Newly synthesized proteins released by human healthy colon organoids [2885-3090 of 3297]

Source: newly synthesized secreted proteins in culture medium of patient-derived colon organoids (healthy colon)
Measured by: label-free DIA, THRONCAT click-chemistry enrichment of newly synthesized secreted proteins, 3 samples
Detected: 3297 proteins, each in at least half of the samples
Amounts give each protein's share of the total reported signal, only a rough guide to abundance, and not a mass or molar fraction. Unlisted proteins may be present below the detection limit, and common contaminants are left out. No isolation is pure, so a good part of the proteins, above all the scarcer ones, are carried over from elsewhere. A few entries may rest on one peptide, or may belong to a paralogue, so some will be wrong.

rank,gene_name,description,share (ppm),usual_location
2885,STAU1.1,,3.1,
2886,ADD1,Alpha-adducin,3.1,cytoplasm and cytoskeleton
2887,CLPTM1,Putative lipid scramblase CLPTM1,3.1,membrane
2888,SF3B5,Splicing factor 3B subunit 5,3.1,nucleus
2889,ABCE1,ATP-binding cassette sub-family E member 1,3.1,cytoplasm and mitochondrion
2890,ASPH,Aspartyl/asparaginyl beta-hydroxylase,3.1,endoplasmic reticulum and sarcoplasmic reticulum membrane
2891,PARVA,Alpha-parvin,3.1,cell junction and focal adhesion
2892,PMVK,Phosphomevalonate kinase,3.1,cytoplasm and cytosol
2893,FTSJ3,pre-rRNA 2'-O-ribose RNA methyltransferase FTSJ3,3.1,nucleus and nucleolus
2894,SNU13,NHP2-like protein 1,3,nucleus and nucleolus
2895,SCRIB,,3,
2896,TOR1B,Torsin-1B,3,endoplasmic reticulum and nucleus
2897,PCOLCE,Procollagen C-endopeptidase enhancer 1,3,secreted
2898,BASP1,Brain acid soluble protein 1,3,cell membrane and cell projection
2899,RBKS,Ribokinase,3,cytoplasm and nucleus
2900,PEF1,Peflin,3,cytoplasm and endoplasmic reticulum
2901,STAMBPL1,AMSH-like protease,3,
2902,PMPCB,Mitochondrial-processing peptidase subunit beta,3,mitochondrion
2903,PDXP,Chronophin,3,cytoplasm and cytosol
2904,FGFR3.1,,3,
2905,PNN,Pinin,3,nucleus and cell junction
2906,MBD2,Methyl-CpG-binding domain protein 2,3,nucleus and chromosome
2907,PPM1A,Protein phosphatase 1A,3,nucleus and cytoplasm
2908,HGFAC,Hepatocyte growth factor activator serine protease,3,secreted
2909,LRIG1.1,,3,
2910,FCGRT,IgG receptor FcRn large subunit p51,3,cell membrane and endosome membrane
2911,CDHR2,Cadherin-related family member 2,3,apical cell membrane and cell projection
2912,PLOD2,"Procollagen-lysine,2-oxoglutarate 5-dioxygenase 2",2.9,rough endoplasmic reticulum membrane
2913,TMX1,Thioredoxin-related transmembrane protein 1,2.9,endoplasmic reticulum and mitochondrion
2914,STXBP2,Syntaxin-binding protein 2,2.9,
2915,NPW,Neuropeptide W,2.9,secreted
2916,RAET1L,UL16-binding protein 6,2.9,cell membrane and endoplasmic reticulum
2917,AKAP13,A-kinase anchor protein 13,2.9,cytoplasm and cytosol
2918,POMGNT1,"Protein O-linked-mannose beta-1,2-N-acetylglucosaminyltransferase 1",2.9,Golgi
2919,ATXN2,Ataxin-2,2.9,cytoplasm
2920,MPRIP,Myosin phosphatase Rho-interacting protein,2.9,cytoplasm and cytoskeleton
2921,LRP1,Prolow-density lipoprotein receptor-related protein 1,2.9,cell membrane and membrane
2922,PLA2G15,Lysosomal phospholipase A and acyltransferase,2.9,lysosome and secreted
2923,EIF3F,Eukaryotic translation initiation factor 3 subunit F,2.9,cytoplasm
2924,SF3B4,Splicing factor 3B subunit 4,2.9,nucleus
2925,FAM50A.1,,2.9,
2926,RECK,Reversion-inducing cysteine-rich protein with Kazal motifs,2.9,cell membrane
2927,DEFA5,Defensin alpha 5,2.9,secreted and cytoplasmic vesicle
2928,EFCAB5,EF-hand calcium-binding domain-containing protein 5,2.9,
2929,CD276,CD276 antigen,2.9,membrane
2930,DDRGK1,DDRGK domain-containing protein 1,2.9,endoplasmic reticulum
2931,EDC4,Enhancer of mRNA-decapping protein 4,2.8,cytoplasm and p-body
2932,FOLR1,Folate receptor alpha,2.8,cell membrane and apical cell membrane
2933,FBXO22,F-box only protein 22,2.8,cytoplasm and nucleus
2934,RP2,Protein XRP2,2.8,cell membrane and cell projection
2935,CAD,Multifunctional protein CAD,2.8,cytoplasm and nucleus
2936,GXYLT1,Glucoside xylosyltransferase 1,2.8,membrane
2937,AHCYL2,Adenosylhomocysteinase 3,2.8,cytoplasm and microsome
2938,NXN,Nucleoredoxin,2.8,cytoplasm and cytosol
2939,ATF6,Cyclic AMP-dependent transcription factor ATF-6 alpha,2.8,endoplasmic reticulum and Golgi
2940,QPCTL,Glutaminyl-peptide cyclotransferase-like protein,2.8,Golgi
2941,TAF15,TATA-binding protein-associated factor 2N,2.8,nucleus and cytoplasm
2942,NUFIP2,FMR1-interacting protein NUFIP2,2.7,nucleus and cytoplasm
2943,DNAJB6,DnaJ homolog subfamily B member 6,2.7,cytoplasm and perinuclear region
2944,PTRHD1,Putative peptidyl-tRNA hydrolase PTRHD1,2.7,
2945,PPM1A.1,,2.7,
2946,TXNDC9,Thioredoxin domain-containing protein 9,2.7,cytoplasm and nucleus
2947,LDLR.1,,2.7,
2948,STK24,Serine/threonine-protein kinase 24,2.7,cytoplasm and nucleus
2949,NPTXR,Neuronal pentraxin receptor,2.7,membrane
2950,ITPR3,"Inositol 1,4,5-trisphosphate-gated calcium channel ITPR3",2.7,endoplasmic reticulum and cytoplasmic vesicle
2951,RMDN1,Regulator of microtubule dynamics protein 1,2.7,cytoplasm and cytoskeleton
2952,KCTD10,BTB/POZ domain-containing adapter for CUL3-mediated RhoA degradation protein 3,2.7,nucleus
2953,IFNAR2,Interferon alpha/beta receptor 2,2.7,cell membrane and secreted
2954,PON2,Serum paraoxonase/arylesterase 2,2.7,membrane
2955,OPLAH,5-oxoprolinase,2.7,cytoplasm and cytosol
2956,PCDHB14,Protocadherin beta-14,2.7,cell membrane
2957,GSK3B,Glycogen synthase kinase-3 beta,2.7,cytoplasm and nucleus
2958,COPS7B,COP9 signalosome complex subunit 7b,2.7,cytoplasm and nucleus
2959,KIAA1217,Sickle tail protein homolog,2.7,cytoplasm and cytoskeleton
2960,ACP2,Lysosomal acid phosphatase,2.6,lysosome
2961,TYRO3,Tyrosine-protein kinase receptor TYRO3,2.6,cell membrane
2962,RTBDN,Retbindin,2.6,secreted and extracellular space
2963,DLL1,Delta-like protein 1,2.6,apical cell membrane and cell junction
2964,C1R.1,,2.6,
2965,TMA7,Translation machinery-associated protein 7,2.6,
2966,OSMR,Oncostatin-M-specific receptor subunit beta,2.6,membrane
2967,BNIP1,Vesicle transport protein SEC20,2.6,endoplasmic reticulum and mitochondrion
2968,HS6ST2,Heparan-sulfate 6-O-sulfotransferase 2,2.6,membrane
2969,HCK,Tyrosine-protein kinase HCK,2.6,lysosome and membrane
2970,ERBB3,Receptor tyrosine-protein kinase erbB-3,2.6,cell membrane and secreted
2971,GATAD2A,Transcriptional repressor p66-alpha,2.6,nucleus and chromosome
2972,RMDN3,Regulator of microtubule dynamics protein 3,2.6,mitochondrion and cytoplasm
2973,PCCB,"Propionyl-CoA carboxylase beta chain, mitochondrial",2.6,mitochondrion
2974,UGGT1.1,,2.6,
2975,KCNE3,Potassium voltage-gated channel subfamily E member 3,2.6,cell membrane and cytoplasm
2976,H1-10,Histone H1.10,2.6,nucleus and chromosome
2977,ZFAND6,AN1-type zinc finger protein 6,2.6,cytoplasm
2978,ATP1A1.4,,2.6,
2979,PRKAR2A,cAMP-dependent protein kinase type II-alpha regulatory subunit,2.6,cytoplasm and cell membrane
2980,RPS26,Small ribosomal subunit protein eS26,2.6,cytoplasm and cytosol
2981,LGI3,Leucine-rich repeat LGI family member 3,2.6,secreted and cytoplasmic vesicle
2982,TRIP10,Cdc42-interacting protein 4,2.6,cytoplasm and cytoskeleton
2983,BUB1,Mitotic checkpoint serine/threonine-protein kinase BUB1,2.6,nucleus and chromosome
2984,TNFSF9,Tumor necrosis factor ligand superfamily member 9,2.5,membrane
2985,SCIN,Scinderin,2.5,cytoplasm and cytoskeleton
2986,DIDO1,Death-inducer obliterator 1,2.5,cytoplasm and nucleus
2987,HTATIP2,Protein HTATIP2,2.5,cytoplasm
2988,CHRAC1,Chromatin accessibility complex protein 1,2.5,nucleus
2989,RNASE6,Ribonuclease K6,2.5,secreted and lysosome
2990,GATAD2B,Transcriptional repressor p66-beta,2.5,nucleus and chromosome
2991,SEMA4D,Semaphorin-4D,2.5,cell membrane
2992,STARD10,START domain-containing protein 10,2.5,cell projection and cilium
2993,LSM14B,Protein LSM14 homolog B,2.5,cytoplasm and cytoplasmic ribonucleoprotein granule
2994,MAGI1,"Membrane-associated guanylate kinase, WW and PDZ domain-containing protein 1",2.5,cell junction and tight junction
2995,PDCD2L,Programmed cell death protein 2-like,2.5,
2996,EDN2,Endothelin-2,2.5,secreted
2997,PRAG1,Inactive tyrosine-protein kinase PRAG1,2.5,cytoplasm and cell junction
2998,NIPSNAP3A,Protein NipSnap homolog 3A,2.5,cytoplasm and cytosol
2999,MATN3,Matrilin-3,2.5,secreted
3000,NOTCH1,Neurogenic locus notch homolog protein 1,2.5,cell membrane and late endosome membrane
3001,H6PD,GDH/6PGL endoplasmic bifunctional protein,2.5,endoplasmic reticulum
3002,PCDHB13.3,,2.5,
3003,FZD2,Frizzled-2,2.5,membrane and cell membrane
3004,CDON,Cell adhesion molecule-related/down-regulated by oncogenes,2.4,cell membrane
3005,LRRC57,Leucine-rich repeat-containing protein 57,2.4,membrane
3006,ITCH.1,,2.4,
3007,RPL36A,Large ribosomal subunit protein eL42,2.4,cytoplasm
3008,P4HA1,Prolyl 4-hydroxylase subunit alpha-1,2.4,endoplasmic reticulum
3009,PHAX,Phosphorylated adapter RNA export protein,2.4,nucleus and nucleoplasm
3010,UBE2O,(E3-independent) E2 ubiquitin-conjugating enzyme,2.4,cytoplasm and nucleus
3011,EPHA7,Ephrin type-A receptor 7,2.4,cell membrane
3012,EPB41.1,,2.4,
3013,EMC1,ER membrane protein complex subunit 1,2.4,endoplasmic reticulum
3014,NPTN,Neuroplastin,2.4,cell membrane and postsynaptic density
3015,SEC24D,Protein transport protein Sec24D,2.4,cytoplasmic vesicle and copii-coated vesicle membrane
3016,PLXNA2,Plexin-A2,2.4,cell membrane
3017,SRRT,Serrate RNA effector molecule homolog,2.3,nucleus and nucleoplasm
3018,JMJD8,JmjC domain-containing protein 8,2.3,endoplasmic reticulum and cytoplasm
3019,IGBP1.1,,2.3,
3020,NFKB1,Nuclear factor NF-kappa-B p105 subunit,2.3,cytoplasm and nucleus
3021,FAM114A2,Protein FAM114A2,2.3,
3022,LRRC20,Leucine-rich repeat-containing protein 20,2.3,
3023,CSTF3,Cleavage stimulation factor subunit 3,2.3,nucleus
3024,SH3GLB1.1,,2.3,
3025,GMFB.1,,2.2,
3026,RALA,Ras-related protein Ral-A,2.2,cell membrane and cleavage furrow
3027,HECTD1,E3 ubiquitin-protein ligase HECTD1,2.2,
3028,RPS27,Small ribosomal subunit protein eS27,2.2,cytoplasm and nucleus
3029,QSOX2,Sulfhydryl oxidase 2,2.2,membrane and secreted
3030,ASF1A,Histone chaperone ASF1A,2.2,nucleus and chromosome
3031,CEP170,Centrosomal protein of 170 kDa,2.2,cytoplasm and cytoskeleton
3032,SEMA4F,Semaphorin-4F,2.2,cell membrane and postsynaptic density
3033,DTD1,D-aminoacyl-tRNA deacylase 1,2.2,nucleus and cytoplasm
3034,NDST1,Bifunctional heparan sulfate N-deacetylase/N-sulfotransferase 1,2.2,Golgi
3035,LAMA4,Laminin subunit alpha-4,2.2,secreted and extracellular space
3036,CALCOCO2,Calcium-binding and coiled-coil domain-containing protein 2,2.2,cytoplasm and perinuclear region
3037,NOP56,Nucleolar protein 56,2.2,nucleus and nucleolus
3038,ANKK1,Ankyrin repeat and protein kinase domain-containing protein 1,2.2,
3039,PPP1R8,Nuclear inhibitor of protein phosphatase 1,2.2,nucleus and cytoplasm
3040,CMAS,N-acylneuraminate cytidylyltransferase,2.2,nucleus
3041,TRABD2A,Metalloprotease TIKI1,2.2,cell membrane
3042,CRISPLD2,Cysteine-rich secretory protein LCCL domain-containing 2,2.2,secreted
3043,DOHH,Deoxyhypusine hydroxylase,2.2,
3044,ADD1.1,,2.2,
3045,NHLRC3,NHL repeat-containing protein 3,2.2,secreted
3046,KEAP1,Kelch-like ECH-associated protein 1,2.2,cytoplasm and nucleus
3047,CDK6,Cyclin-dependent kinase 6,2.1,cytoplasm and nucleus
3048,GDE1,Glycerophosphodiester phosphodiesterase 1,2.1,cell membrane and cytoplasmic vesicle membrane
3049,VWA5A,von Willebrand factor A domain-containing protein 5A,2.1,
3050,MAN2A2,Alpha-mannosidase 2x,2.1,Golgi
3051,PTP4A2,Protein tyrosine phosphatase type IVA 2,2.1,cell membrane and early endosome
3052,CCDC112,Coiled-coil domain-containing protein 112,2.1,cytoplasm and cytoskeleton
3053,PCDH19,Protocadherin-19,2.1,cell membrane
3054,SPIN1,Spindlin-1,2.1,nucleus and nucleolus
3055,GNAI3,Guanine nucleotide-binding protein G(i) subunit alpha-3,2.1,cytoplasm and cell membrane
3056,PRRG1,Transmembrane gamma-carboxyglutamic acid protein 1,2.1,membrane
3057,ATP2B1,Plasma membrane calcium-transporting ATPase 1,2.1,cell membrane and basolateral cell membrane
3058,RPL28,Large ribosomal subunit protein eL28,2.1,cytoplasm
3059,DIP2B.1,,2,
3060,NGRN,Neugrin,2,nucleus and secreted
3061,ADAMTSL5,ADAMTS-like protein 5,2,secreted and extracellular space
3062,ADPGK,ADP-dependent glucokinase,2,secreted
3063,FAM3A,Protein FAM3A,2,secreted
3064,WIPF2,WAS/WASL-interacting protein family member 2,2,cytoplasm and cytoskeleton
3065,FGL2,Fibroleukin,2,secreted
3066,CAMK2B,Calcium/calmodulin-dependent protein kinase type II subunit beta,2,cytoplasm and cytoskeleton
3067,CIB1,Calcium and integrin-binding protein 1,2,membrane and cell membrane
3068,DLG1.1,,2,
3069,RRAS.1,,2,
3070,PPP2R1A.1,,2,
3071,ACVR1,Activin receptor type-1,2,membrane
3072,NAXD,ATP-dependent (S)-NAD(P)H-hydrate dehydratase,2,mitochondrion
3073,ABCA12,Glucosylceramide transporter ABCA12,2,cytoplasmic vesicle and secretory vesicle membrane
3074,CNOT4,CCR4-NOT transcription complex subunit 4,2,cytoplasm and nucleus
3075,FIS1,Mitochondrial fission 1 protein,1.9,mitochondrion and peroxisome
3076,ISYNA1,Inositol-3-phosphate synthase 1,1.9,cytoplasm
3077,CAMSAP3,Calmodulin-regulated spectrin-associated protein 3,1.9,cytoplasm and cytoskeleton
3078,SUCO,SUN domain-containing ossification factor,1.9,rough endoplasmic reticulum membrane
3079,SSU72,RNA polymerase II subunit A C-terminal domain phosphatase SSU72,1.9,nucleus and cytoplasm
3080,FXR1,RNA-binding protein FXR1,1.9,cytoplasm and cytoplasmic ribonucleoprotein granule
3081,GDF11,Growth/differentiation factor 11,1.9,secreted
3082,SYMPK,Symplekin,1.9,cytoplasm and cytoskeleton
3083,NUP210,Nuclear pore membrane glycoprotein 210,1.9,nucleus and nuclear pore complex
3084,CDK1,Cyclin-dependent kinase 1,1.9,nucleus and cytoplasm
3085,PCK2,"Phosphoenolpyruvate carboxykinase [GTP], mitochondrial",1.9,mitochondrion
3086,CELSR3,Cadherin EGF LAG seven-pass G-type receptor 3,1.9,cell membrane
3087,ACOT1,Acyl-coenzyme A thioesterase 1,1.9,cytoplasm and cytosol
3088,SCGB2A1,Mammaglobin-B,1.9,secreted
3089,CNPY3,Protein canopy homolog 3,1.9,endoplasmic reticulum
3090,CSNK2B,Casein kinase II subunit beta,1.9,nucleus